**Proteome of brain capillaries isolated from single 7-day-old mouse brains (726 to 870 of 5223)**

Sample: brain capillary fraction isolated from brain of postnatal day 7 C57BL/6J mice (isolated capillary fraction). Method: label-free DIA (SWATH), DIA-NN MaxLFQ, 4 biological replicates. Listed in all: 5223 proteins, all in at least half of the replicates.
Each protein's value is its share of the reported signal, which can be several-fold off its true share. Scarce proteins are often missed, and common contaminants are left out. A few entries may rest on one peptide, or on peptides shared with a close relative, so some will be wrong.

Snd1 (Staphylococcal nuclease domain-containing protein 1): 150 ppm; Atp6v1a (V-type proton ATPase catalytic subunit A): 150 ppm; Pfn1 (Profilin-1): 150 ppm; Lrp1 (Prolow-density lipoprotein receptor-related protein 1): 150 ppm; Entpd1 (Ectonucleoside triphosphate diphosphohydrolase 1): 150 ppm; Tmed4 (Transmembrane emp24 domain-containing protein 4): 150 ppm; Adpgk (ADP-dependent glucokinase): 150 ppm; Ruvbl2 (RuvB-like 2): 150 ppm; Tmed7 (Transmembrane p24-trafficking protein 7): 150 ppm; Itga5 (Integrin alpha-5): 150 ppm; Nucb1 (Nucleobindin-1): 150 ppm; Scarb2 (Lysosome membrane protein 2): 150 ppm; Erh (Enhancer of rudimentary homolog): 150 ppm; Cav2 (Caveolin-2): 150 ppm; Tomm70 (Mitochondrial import receptor subunit TOM70): 150 ppm; Dcakd (Dephospho-CoA kinase domain-containing protein): 150 ppm; Ptges (Prostaglandin E synthase): 150 ppm; Rbm14 (RNA-binding protein 14): 150 ppm; Gnaq (Guanine nucleotide-binding protein G(q) subunit alpha): 150 ppm.
Txndc12 (Thioredoxin domain-containing protein 12): 150 ppm; Smarca5 (SWI/SNF-related matrix-associated actin-dependent regulator of chromatin subfamily A member 5): 150 ppm; Ptgis (Prostacyclin synthase): 150 ppm; Thoc2 (THO complex subunit 2): 150 ppm; Mtdh (Protein LYRIC): 150 ppm; Npc2 (NPC intracellular cholesterol transporter 2): 150 ppm; Ppp1ca/Ppp1cb/Ppp1cc (Serine/threonine-protein phosphatase PP1-alpha catalytic subunit): 150 ppm; Hnrnpf (Heterogeneous nuclear ribonucleoprotein F): 150 ppm; Ddx6 (Probable ATP-dependent RNA helicase DDX6): 150 ppm; Cp (Ceruloplasmin): 150 ppm; Acot7 (Cytosolic acyl coenzyme A thioester hydrolase): 150 ppm; Atad3a (ATPase family AAA domain-containing protein 3A): 150 ppm; Apoe (Apolipoprotein E): 150 ppm; Acot1/Acot2 (Acyl-coenzyme A thioesterase 1): 150 ppm; Stx12 (Syntaxin-12): 150 ppm; Nckap1 (Nck-associated protein 1): 150 ppm; Nudt21 (Cleavage and polyadenylation specificity factor subunit 5): 150 ppm; Hmgb1 (High mobility group protein B1): 150 ppm; Nt5c3b (7-methylguanosine phosphate-specific 5'-nucleotidase): 150 ppm, seen in 3 of 4.
Enpep (Glutamyl aminopeptidase): 140 ppm; Col4a6 (Collagen, type IV, alpha 6): 140 ppm; Csnk2a1 (Casein kinase II subunit alpha): 140 ppm; Trim28 (Transcription intermediary factor 1-beta): 140 ppm; Trio (Triple functional domain protein): 140 ppm; Eif3c (Eukaryotic translation initiation factor 3 subunit C): 140 ppm; Vkorc1 (Vitamin K epoxide reductase complex subunit 1): 140 ppm; Nol7 (U3 small nucleolar RNA-associated protein NOL7): 140 ppm; Nup210 (Nuclear pore membrane glycoprotein 210): 140 ppm; Fmo1 (Flavin-containing monooxygenase 1): 140 ppm; S100a11 (Protein S100-A11): 140 ppm; Tfg (TFG protein): 140 ppm; Dnmt3a (DNA (cytosine-5)-methyltransferase 3A): 140 ppm; Plod3 (Multifunctional procollagen lysine hydroxylase and glycosyltransferase LH3): 140 ppm; Son (Protein SON): 140 ppm; Mybbp1a (Myb-binding protein 1A): 140 ppm; Derl1 (Derlin-1): 140 ppm; Smarcb1 (SWI/SNF-related matrix-associated actin-dependent regulator of chromatin subfamily B member 1): 140 ppm; Col3a1 (Collagen alpha-1(III) chain): 140 ppm.
Hnrnpul2 (Heterogeneous nuclear ribonucleoprotein U-like protein 2): 140 ppm; Nsf (Vesicle-fusing ATPase): 140 ppm; Ndufb3 (NADH dehydrogenase [ubiquinone] 1 beta subcomplex subunit 3): 140 ppm; Csnk1a1 (Casein kinase I isoform alpha): 140 ppm; Fkbp2 (Peptidyl-prolyl cis-trans isomerase FKBP2): 140 ppm; Fubp1 (Far upstream element-binding protein 1): 140 ppm; Uggt1 (UDP-glucose:glycoprotein glucosyltransferase 1): 140 ppm; Cd34 (Hematopoietic progenitor cell antigen CD34): 140 ppm; Rsl1d1 (Ribosomal L1 domain-containing protein 1): 140 ppm; Bcat2 (Branched-chain-amino-acid aminotransferase, mitochondrial): 140 ppm; Adam10 (Disintegrin and metalloproteinase domain-containing protein 10): 140 ppm; Eef2 (Elongation factor 2): 140 ppm; Nipsnap2 (Protein NipSnap homolog 2): 140 ppm; Slc6a11 (Sodium- and chloride-dependent GABA transporter 3): 140 ppm; Sf3a3 (Splicing factor 3A subunit 3): 140 ppm; Acadsb (Short/branched chain specific acyl-CoA dehydrogenase, mitochondrial): 140 ppm; Srrt (Serrate RNA effector molecule homolog): 140 ppm; Ndufa12 (NADH dehydrogenase [ubiquinone] 1 alpha subcomplex subunit 12): 140 ppm; Ap2b1 (AP-2 complex subunit beta): 140 ppm.
Ltbp4 (Latent-transforming growth factor beta-binding protein 4): 140 ppm; Rab2a/Rab2b (Ras-related protein Rab-2A): 140 ppm; Rbm25 (RNA-binding protein 25): 140 ppm; Por (NADPH--cytochrome P450 reductase): 140 ppm; Serpinb5 (Serpin B5): 140 ppm; Acsf2 (Medium-chain acyl-CoA ligase ACSF2, mitochondrial): 140 ppm; Dclk2 (Serine/threonine-protein kinase DCLK2): 140 ppm; Anxa1 (Annexin A1): 140 ppm; Cct2 (T-complex protein 1 subunit beta): 140 ppm; Bak1 (Bcl-2 homologous antagonist/killer): 140 ppm; Ruvbl1 (RuvB-like 1): 140 ppm; Ndufa11 (NADH dehydrogenase [ubiquinone] 1 alpha subcomplex subunit 11): 140 ppm; Nras/Kras/Hras (GTPase NRas): 140 ppm; Ndufs5 (NADH dehydrogenase [ubiquinone] iron-sulfur protein 5): 140 ppm; Ddx39a/Ddx39b (ATP-dependent RNA helicase DDX39A): 140 ppm; Slc38a2 (Sodium-coupled neutral amino acid symporter 2): 140 ppm; Sdhc (Succinate dehydrogenase cytochrome b560 subunit, mitochondrial): 140 ppm; Tm9sf4 (Transmembrane 9 superfamily member 4): 140 ppm; Ckmt1 (Creatine kinase U-type, mitochondrial): 130 ppm.
Steap3 (Metalloreductase STEAP3): 130 ppm; Atp2b1/Atp2b4/Atp2b2 (Plasma membrane calcium-transporting ATPase 1): 130 ppm; Mif (Macrophage migration inhibitory factor): 130 ppm; Itih5 (Inter-alpha-trypsin inhibitor heavy chain H5): 130 ppm; Pld3 (5'-3' exonuclease PLD3): 130 ppm; Eci2 (Enoyl-CoA delta isomerase 2): 130 ppm; Bdh1 (D-beta-hydroxybutyrate dehydrogenase, mitochondrial): 130 ppm; Vat1 (Synaptic vesicle membrane protein VAT-1 homolog): 130 ppm; Tmem109 (Voltage-gated monoatomic cation channel TMEM109): 130 ppm; Pnn (Pinin): 130 ppm; Mtnd5 (NADH-ubiquinone oxidoreductase chain 5): 130 ppm; Cct5 (T-complex protein 1 subunit epsilon): 130 ppm; Lmf2 (Lipase maturation factor 2): 130 ppm; Rpl32 (Large ribosomal subunit protein eL32): 130 ppm; Adgrf5 (Adhesion G protein-coupled receptor F5): 130 ppm; Csnk2b (Casein kinase II subunit beta): 130 ppm; Pigs (GPI-anchor transamidase component PIGS): 130 ppm; Nsdhl (Sterol-4-alpha-carboxylate 3-dehydrogenase, decarboxylating): 130 ppm; Uqcr11 (Cytochrome b-c1 complex subunit 10): 130 ppm.
Aldoa (Fructose-bisphosphate aldolase A): 130 ppm; Snrnp40 (U5 small nuclear ribonucleoprotein 40 kDa protein): 130 ppm; Rac1 (Ras-related C3 botulinum toxin substrate 1): 130 ppm; Tmpo (Lamina-associated polypeptide 2, isoforms alpha/zeta): 130 ppm; Dnaja2 (DnaJ homolog subfamily A member 2): 130 ppm; Arl8a (ADP-ribosylation factor-like protein 8A): 130 ppm; Supt16h (FACT complex subunit SPT16): 130 ppm; Colec12 (Collectin-12): 130 ppm; Ptrh2 (Peptidyl-tRNA hydrolase 2, mitochondrial): 130 ppm; Eif3d (Eukaryotic translation initiation factor 3 subunit D): 130 ppm; Safb (Scaffold attachment factor B1): 130 ppm; Hck/Lyn/Fyn/… (Tyrosine-protein kinase HCK): 130 ppm; Ndufb2 (NADH dehydrogenase [ubiquinone] 1 beta subcomplex subunit 2, mitochondrial): 130 ppm; Sacm1l (Phosphatidylinositol-3-phosphatase SAC1): 130 ppm; Basp1 (Brain acid soluble protein 1): 130 ppm; Dynll2 (Dynein light chain 2, cytoplasmic): 130 ppm; Smu1 (WD40 repeat-containing protein SMU1): 130 ppm; Prcp (Lysosomal Pro-X carboxypeptidase): 130 ppm; Eif3b (Eukaryotic translation initiation factor 3 subunit B): 130 ppm.
Mecp2 (Methyl-CpG-binding protein 2): 130 ppm; Aoc3 (Amine oxidase [copper-containing] 3): 130 ppm; Ralyl/Hnrnpc (RNA-binding Raly-like protein): 130 ppm; Mcam (Cell surface glycoprotein MUC18): 130 ppm; Fgg (Fibrinogen gamma chain): 130 ppm; Myef2 (Myelin expression factor 2): 130 ppm; Rasip1 (Ras-interacting protein 1): 130 ppm; Dhcr7 (7-dehydrocholesterol reductase): 130 ppm; Elavl1 (ELAV-like protein 1): 130 ppm; Coro1c (Coronin-1C): 130 ppm; Adgre5 (Adhesion G protein-coupled receptor E5): 130 ppm; Arpc5 (Actin-related protein 2/3 complex subunit 5): 130 ppm.